## Lgals3bp Galectin-3-binding protein, Mus musculus (entries 1 to 203 of 407)

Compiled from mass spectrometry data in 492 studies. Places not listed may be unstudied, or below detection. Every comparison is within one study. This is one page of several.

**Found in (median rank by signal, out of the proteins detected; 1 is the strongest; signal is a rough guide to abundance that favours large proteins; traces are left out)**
• peritoneal mast cells [#120 of 4700 (1 study)]
• γδT17 cells [#180 of 6100 (1 study)]
• seminal vesicle [#55 of 560 (1 study)]
• liver endothelial cells [#170 of 4100 (1 study)]
• blood basophils [#180 of 3700 (1 study)]
• pancreatic islets [#250 of 5500 (7 studies, 140 to 400)]
• lymph node fibroblastic reticular cells [#240 of 2800 (1 study)]
• pericytes [#360 of 5000 (1 study)]
• urine [#130 of 600 (6 studies, 37 to 360)]
• macrophages [#400 of 5500 (2 studies, 380 to 420)]
• bone marrow-derived dendritic cells (Mus musculus with Murine coronavirus) [#300 of 2600 (1 study)]
• bone marrow-derived macrophages [#370 of 3600 (13 studies, middle half 210 to 440)]
• gonadal white adipose tissue [#210 of 1000 (1 study)]
• cerebrospinal fluid [#200 of 900 (8 studies, middle half 190 to 260)]
• feces (microbial community with Mus musculus) [#160 of 530 (2 studies, 120 to 200)]
• cultured microglia [#570 of 7000 (1 study)]
• peritoneal macrophages [#580 of 6800 (1 study)]
• cecal contents (microbial community with Mus musculus) [#300 of 1800 (1 study)]
• liver sinusoidal endothelial cells [#590 of 6500 (1 study)]
• Hoxb8-derived macrophages [#520 of 5100 (2 studies, 370 to 680)]
• preosteoclasts [#560 of 5600 (1 study)]
• J774A.1 cells [#590 of 5900 (1 study)]
• feces (Mus musculus with microbial community) [#100 of 170 (1 study)]
• N9 microglia [#700 of 6300 (1 study)]
• pancreatic beta cells [#460 of 2700 (2 studies, 110 to 810)]
• nucleus pulposus [#580 of 4300 (1 study)]
• intestine [#700 of 6000 (4 studies, 440 to 2700)]
• bone marrow-derived macrophages (Mus musculus with Mycobacterium avium) [#440 of 2100 (1 study)]
• skin fibroblasts [#720 of 5400 (1 study)]
• bronchoalveolar lavage fluid [#440 of 1900 (2 studies, 350 to 530)]
• cytotoxic T cells [#850 of 6600 (5 studies, 660 to 1200)]
• intestinal epithelial cells [#900 of 7300 (1 study)]
• splenic red pulp macrophages [#860 of 6400 (1 study)]
• liver-recruited macrophages [#730 of 4600 (1 study)]
• peritoneal exudate cells [#750 of 4700 (1 study)]
• gonadal white adipocytes [#1000 of 7600 (1 study)]
• preMegE bone marrow progenitors [#780 of 4200 (1 study)]
• pulmonary artery smooth muscle cells [#560 of 2200 (1 study)]
• tear fluid [#410 of 1100 (2 studies, 240 to 570)]
• jejunum [#810 of 4500 (4 studies, 570 to 950)]
• podocytes [#1100 of 7400 (1 study)]
• ascites [#480 of 1500 (2 studies, 450 to 510)]
• cecum [#820 of 4200 (1 study)]
• feces [#400 of 990 (1 study)]
• bone marrow-derived dendritic cells [#680 of 2900 (2 studies, 390 to 980)]
• intestinal organoids [#880 of 4600 (3 studies, 410 to 910)]
• spinal cord macrophages [#1200 of 8400 (1 study)]
• hepatocytes [#1100 of 6600 (3 studies, 860 to 3600)]
• hematopoietic stem cells [#1000 of 5100 (2 studies, 270 to 1700)]
• mammary xenograft tumor (Homo sapiens with Mus musculus) [#1300 of 8100 (1 study)]
• subcutaneous white adipose tissue [#1100 of 6100 (3 studies, 600 to 1200)]
• Renca cells [#450 of 920 (1 study)]
• iKras PDAC cells [#1100 of 5100 (1 study)]
• lung fibroblasts [#1300 of 7100 (1 study)]
• saliva [#790 of 2700 (1 study)]
• thymus [#1300 of 7800 (3 studies, 1300 to 1900)]
• cancer-associated fibroblasts [#1200 of 5500 (1 study)]
• renal proximal tubule cells [#720 of 2000 (1 study)]
• reprogrammed hepatocytes [#1000 of 3800 (1 study)]
• immortalized bone marrow-derived macrophages [#1100 of 4400 (5 studies, 210 to 1700)]
• lineage-negative bone marrow cells [#1000 of 4000 (1 study)]
• embryonic fibroblasts [#1300 of 6400 (14 studies, middle half 970 to 3300)]
• LSK hematopoietic stem and progenitor cells [#650 of 1500 (1 study)]
• intestinal dendritic cells [#400 of 580 (1 study)]
• Y1 cells [#970 of 3400 (1 study)]
• alveolar macrophages [#1100 of 4000 (1 study)]
• 3T3-L1 adipocytes [#920 of 3000 (1 study)]
• bone marrow inflammatory monocytes [#1400 of 6700 (1 study)]
• intestinal crypts [#1100 of 3800 (2 studies, 600 to 1500)]
• lung tumor [#1200 of 5000 (2 studies, 560 to 1900)]
• gonadal adipose tissue [#1400 of 6400 (1 study)]
• MIN6 cells [#1300 of 5600 (2 studies, 800 to 1800)]
• natural killer cells [#1200 of 4600 (2 studies, 240 to 2100)]
• calvarial osteoblasts [#1200 of 4800 (1 study)]
• ileum [#1400 of 6100 (1 study)]
• pancreatic cancer cells [#1500 of 7100 (1 study)]
• astrocytes [#1500 of 6800 (2 studies, 750 to 2200)]
• Ba/F3 cells [#1300 of 4900 (3 studies, 1200 to 1600)]
• bone marrow [#1400 of 6200 (3 studies, 1300 to 2400)]
• blood plasma [#650 of 1200 (4 studies, 600 to 920)]
• RAW264.7 cells [#1300 of 4900 (5 studies, 120 to 2300)]
• preCFU-E bone marrow progenitors [#1200 of 4400 (1 study)]
• hepatocellular carcinoma tumor [#630 of 1100 (1 study)]
• immortalized macrophages [#830 of 1900 (1 study)]
• NCU10K cells [#1200 of 3600 (1 study)]
• adipose tissue [#1600 of 6500 (1 study)]
• hepatoma cells [#1900 of 8600 (1 study)]
• colon [#1200 of 3300 (12 studies, middle half 1000 to 1300)]
• spleen [#1600 of 6300 (12 studies, middle half 1300 to 1800)]
• suprachiasmatic nucleus [#790 of 1500 (1 study)]
• small intestine epithelium [#1400 of 4200 (2 studies, 740 to 2000)]
• AML12 cells [#1300 of 4100 (3 studies, 1100 to 1500)]
• RAW264.7 cells (Mus musculus with Streptococcus suis) [#1100 of 2800 (1 study)]
• proximal colon [#1600 of 5900 (1 study)]
• colon epithelial cells [#1600 of 5800 (4 studies, 670 to 2000)]
• CD8+ T cells [#1700 of 6500 (14 studies, middle half 1400 to 2800)]
• monocytic MDSCs [#940 of 1900 (1 study)]
• bone marrow monocytes [#1400 of 4100 (1 study)]
• kidney (Mus musculus with Mouse kidney parvovirus) [#1000 of 2100 (1 study)]
• alveolar type 2 cells [#1400 of 3700 (1 study)]
• subcutaneous adipose tissue [#1800 of 6200 (2 studies, 1700 to 1800)]
• epididymal white adipose tissue [#1600 of 4800 (5 studies, 810 to 2700)]
• visceral adipose tissue [#1800 of 6300 (2 studies, 1700 to 1900)]
• Paneth cells [#1500 of 4600 (1 study)]
• stomach [#2000 of 7700 (3 studies, 1500 to 2900)]
• liver [#1600 of 4900 (81 studies, middle half 1300 to 2100)]
• spleen T cells [#1300 of 3300 (1 study)]
• aorta [#1600 of 4800 (1 study)]
• gastric epithelial cells [#1500 of 4400 (1 study)]
• colonic mucus [#910 of 1500 (1 study)]
• BV-2 cells [#1900 of 6100 (2 studies, 1500 to 2300)]
• T-cell blasts [#1500 of 4100 (1 study)]
• ovary [#2000 of 6900 (2 studies, 1800 to 2200)]
• Paneth cells (Mus musculus with Salmonella enterica) [#1600 of 4600 (1 study)]
• cortical astrocytes [#2000 of 6500 (1 study)]
• fibroblasts [#2000 of 6400 (2 studies, 1400 to 2500)]
• cortical thymic epithelial cells [#1300 of 2900 (1 study)]
• small intestine [#1900 of 6000 (2 studies, 1900 to 2000)]
• CD4+ T cells [#2000 of 6600 (6 studies, 1300 to 3700)]
• dorsal root ganglion macrophages [#1100 of 1900 (1 study)]
• hematopoietic progenitor cells [#2100 of 6600 (1 study)]
• colon epithelium (Mus musculus with Citrobacter rodentium) [#2100 of 6300 (1 study)]
• T cells [#2000 of 6100 (3 studies, 1300 to 2200)]
• microglia [#1900 of 5600 (10 studies, middle half 1500 to 2400)]
• femur [#1600 of 3700 (2 studies, 520 to 2700)]
• lung [#2100 of 6000 (16 studies, middle half 1600 to 2800)]
• aortic root [#1300 of 2400 (1 study)]
• fetal liver HSPCs [#1700 of 3800 (1 study)]
• GT1-7 cells [#1700 of 3700 (1 study)]
• activated splenocytes [#1900 of 5000 (1 study)]
• Hepa 1-6 cells [#2100 of 6100 (2 studies, 1800 to 2500)]
• distal colon [#2100 of 6000 (1 study)]
• cecal submucosal edema [#1300 of 2100 (1 study)]
• kidney glomerulus [#2600 of 8800 (1 study)]
• osteoclasts [#1700 of 3400 (1 study)]
• NSC-34 cells [#2300 of 6300 (1 study)]
• sperm [#1800 of 4200 (3 studies, 1400 to 2000)]
• primary hepatocytes [#2000 of 4900 (2 studies, 2000 to 2100)]
• abscess interface (Mus musculus with Staphylococcus aureus) [#1400 of 2200 (1 study)]
• skin [#2200 of 5500 (2 studies, 970 to 3500)]
• KPK cells [#1800 of 3700 (1 study)]
• glomerulus [#2400 of 6100 (3 studies, 1500 to 2400)]
• pancreatic ductal adenocarcinoma xenograft (Homo sapiens with Mus musculus) [#1700 of 2800 (1 study)]
• prostate [#1700 of 3100 (2 studies, 1700 to 1800)]
• mesangial cells [#1900 of 3500 (1 study)]
• brain endothelial cells [#2300 of 4900 (4 studies, 2000 to 3500)]
• kidney [#2500 of 5800 (16 studies, middle half 1900 to 3200)]
• KP-1 cells [#2000 of 3600 (1 study)]
• brown adipose tissue [#2700 of 6000 (5 studies, 420 to 3200)]
• AML cells [#2600 of 5600 (1 study)]
• pancreatic epithelial cells [#2600 of 5400 (1 study)]
• large intestine [#3100 of 7300 (1 study)]
• Th2 cells [#3100 of 7200 (2 studies, 1300 to 4800)]
• diaphragm [#2900 of 6100 (1 study)]
• pelvis [#2900 of 6100 (1 study)]
• naive CD8+ T cells [#2600 of 4700 (2 studies, 2200 to 3000)]
• skeletal muscle [#2600 of 4600 (5 studies, 1600 to 3400)]
• neuroblastoma tumor [#3400 of 8200 (2 studies, 2800 to 4100)]
• blood progenitor cells [#3400 of 8300 (1 study)]
• Th17 cells [#3000 of 6000 (1 study)]
• colon (Mus musculus with Citrobacter rodentium) [#2600 of 4700 (1 study)]
• forearm bone [#3100 of 6400 (1 study)]
• submandibular gland [#2400 of 3600 (1 study)]
• ML-1 cells [#3300 of 7000 (1 study)]
• Neuro-2a cells [#3000 of 5500 (2 studies, 2200 to 3700)]
• thoracic aorta [#3500 of 7900 (1 study)]
• C2C12 myotubes [#2900 of 5400 (2 studies, 1400 to 4400)]
• IMG microglial cells [#3600 of 7700 (2 studies, 2900 to 4300)]
• cardiomyocytes [#3000 of 5500 (1 study)]
• hippocampus [#3400 of 6800 (3 studies, 3300 to 4800)]
• cortico-hippocampal neurons [#2500 of 3800 (1 study)]
• glomeruli [#4100 of 9700 (1 study)]
• sublingual gland [#2600 of 3900 (1 study)]
• cerebral cortex [#3400 of 6800 (1 study)]
• dorsal root ganglion [#3800 of 7900 (3 studies, 3600 to 3900)]
• pancreas [#3700 of 7400 (2 studies, 3600 to 3800)]
• naive CD4+ T cells [#2800 of 4200 (2 studies, 2600 to 3100)]
• blood myeloid cells [#3400 of 6000 (1 study)]
• prefrontal cortex [#3300 of 5500 (2 studies, 3200 to 3300)]
• cortical cultures [#2900 of 4200 (1 study)]
• heart [#3100 of 4800 (8 studies, middle half 2800 to 3500)]
• sciatic nerve [#3800 of 7000 (3 studies, 2300 to 4300)]
• kidney tubules [#3600 of 6100 (2 studies, 3500 to 3700)]
• mast cells [#3800 of 6600 (1 study)]
• cortex [#3900 of 6700 (1 study)]
• right atrium [#3600 of 5500 (1 study)]
• hypothalamus [#3900 of 6200 (2 studies, 3800 to 4000)]
• C2C12 cells [#4000 of 6100 (2 studies, 2900 to 5000)]
• brain [#4200 of 6900 (3 studies, 2500 to 5700)]
• lymph node T cells [#4400 of 7000 (1 study)]
• LM3 cells [#4000 of 5800 (1 study)]
• thalamus [#5400 of 8800 (1 study)]

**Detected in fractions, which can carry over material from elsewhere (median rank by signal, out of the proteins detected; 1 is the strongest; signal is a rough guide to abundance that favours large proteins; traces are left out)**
• pancreatic cancer cells, culture medium [#2 of 2800 (1 study)]
• 8661 pancreatic cancer cells, culture medium [#4 of 2600 (1 study)]
• bone marrow-derived macrophages, extracellular vesicles [#5 of 830 (1 study)]
• brain endothelial cells, extracellular vesicles [#17 of 4900 (1 study)]
• AML12 cells, extracellular vesicles [#7 of 240 (1 study)]
• Melan-a cells, culture medium [#14 of 850 (1 study)]
• 9091 pancreatic cancer cells, culture medium [#26 of 2700 (1 study)]
• MIN6 cells, extracellular vesicles [#20 of 1100 (1 study)]
• K7M2 cells, extracellular vesicles [#18 of 700 (1 study)]
• reprogrammed hepatocytes, culture medium [#30 of 1700 (1 study)]
• Tm1 cells, culture medium [#25 of 940 (1 study)]